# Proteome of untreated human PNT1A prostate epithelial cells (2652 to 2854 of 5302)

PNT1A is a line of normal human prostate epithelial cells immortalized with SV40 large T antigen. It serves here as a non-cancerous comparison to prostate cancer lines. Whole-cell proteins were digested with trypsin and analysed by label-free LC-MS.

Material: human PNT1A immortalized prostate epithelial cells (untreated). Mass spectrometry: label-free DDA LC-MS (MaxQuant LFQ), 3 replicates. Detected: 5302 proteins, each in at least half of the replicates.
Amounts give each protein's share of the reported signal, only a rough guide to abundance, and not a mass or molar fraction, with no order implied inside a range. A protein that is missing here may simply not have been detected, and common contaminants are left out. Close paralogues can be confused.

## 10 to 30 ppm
AACS; ABR; ACAP2; ACSF3; ACSS2; ADAM10; ADGRE5; ADGRG6; AFAP1.
AIDA; ALG1; ALG5; ANK3; APOO; ARHGAP35; ARMC1; ASAH1; ATL2.
ATP6V0D1; ATP6V1D; BCCIP; BRD3; BUD23; C11orf68; CCDC22; CCNB1; CDIPT.
CETN2; CHCHD2/CHCHD2P9; CHD8; CHUK; CMAS; CNOT10; CNOT2; COG2; CTNNA2.
CWC27; DCAF7; DCTN3; DCUN1D1; DRG2; DSG2; DYNC2H1; DYRK1A; ECI2.
EDC3; EMC2; ENY2; EPHA2; EPS8L2; ERBIN; ERCC4; ERGIC3; ERLEC1.
EXOC1; FAM3C; FBXO22; FBXO7; FECH; FLAD1; GBA1; GCLC; GID8.
GOLM2; GTF3C3; H3BN98 (40S ribosomal protein S15a); HECTD1; HEXIM1; HLA-G; HMCES; HMGN3; HSDL1.
HSPA13; IER3IP1; IFT25; IPO8; IRGQ; KANK2; KIAA1217; KYAT3; LCLAT1.
LMAN2L; LONP2; LRRC14; LRRC41; LSM2; LYPLA2; MACROD1; MAP2K3; MED16.
MED17; MED24; MEMO1; METTL13; METTL26; MMS19; MRPL23; MRPL41; MRPL43.
MRPS18A; MRPS18B; MRPS31; MTIF2; MYO9B; NELFE; NEMF; NF1; NFATC2IP.
NFYC; NHLRC2; NIF3L1; NIPSNAP3A; NIT1; NOC3L; NOL9; NRAS; NRM.
NSUN5; NUFIP2; NUP88; NUSAP1; PAXX; PC; PCF11; PDCD4; PDE4DIP.
PDHX; PFDN4; PNO1; POLD3; PPM1F; PPP1R13L; PPP4R1; PREB; PRPF38A.
PRPF38B; PSME4; PUM3; PYCR3; RAB23; RAP2B; RASA1; RBBP9; RIMOC1.
RPAP3; RPL37A; RPRD2; RRAGA/RRAGB; RRP1; RTF2; SAMD4B; SAP18; SARS2.
SCAF11; SCYL2; SIL1; SLC12A7; SLC25A17; SLC29A1; SLC30A7; SNX8; SP100.
SPATS2; SRGAP2; SSNA1; STAM; STAT5B; STK3; STX12; STX18; STX4.
SUPV3L1; SURF6; TAOK1; TFIP11; THEM6; THUMPD3; TIMM13; TMED1; TMED5.
TMEM126A; TMX3; TRAF2; TRIM22; TST; TTC19; TTC4; TUBGCP3; UBQLN4.
UBXN6; UQCR10; UTP4; VPS11; VPS25; VPS36; VPS51; VTI1B; WDR11.
WDR46; WDR75; WIZ; YY1; ZCCHC8.